Title: ACSF3, acyl-CoA synthetase family member 3, Equus caballus

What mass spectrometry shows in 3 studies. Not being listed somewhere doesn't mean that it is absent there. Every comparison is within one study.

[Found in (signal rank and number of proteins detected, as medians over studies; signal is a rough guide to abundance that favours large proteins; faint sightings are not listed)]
- right atrium | rank 1500 of 3900 (2 studies, 1200 to 1800)
- left atrium | rank 1300 of 3100 (3 studies, 1100 to 1800)
- right ventricle | rank 1800 of 4600 (1 study)
- left ventricle | rank 1600 of 3600 (2 studies, 1200 to 2100)